## Dihydroxy-acid dehydratase (ilvD) in Citrobacter rodentium

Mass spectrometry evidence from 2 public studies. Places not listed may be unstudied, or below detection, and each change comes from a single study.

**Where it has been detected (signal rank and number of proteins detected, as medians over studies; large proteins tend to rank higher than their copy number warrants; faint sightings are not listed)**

  colon epithelium (Mus musculus with Citrobacter rodentium): #2500 of 6300 (1 study)

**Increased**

  wild-type C. rodentium-attached cells (6 dpi) vs uninfected [EpCAM+ colonic epithelial cells sorted from distal colon of C57BL/6 mice]: 18-fold (n=3)
  CRM12 C. rodentium-attached cells (6 dpi) vs uninfected [EpCAM+ colonic epithelial cells sorted from distal colon of C57BL/6 mice]: 7.1-fold (n=3)
  C. rodentium-attached vs non-attached cells, wild-type infection at 6 dpi [EpCAM+ colonic epithelial cells sorted from distal colon of C57BL/6 mice]: 11-fold (n=3)
  C. rodentium-attached vs non-attached cells, CRM12 infection at 6 dpi [EpCAM+ colonic epithelial cells sorted from distal colon of C57BL/6 mice]: 4.7-fold (n=3)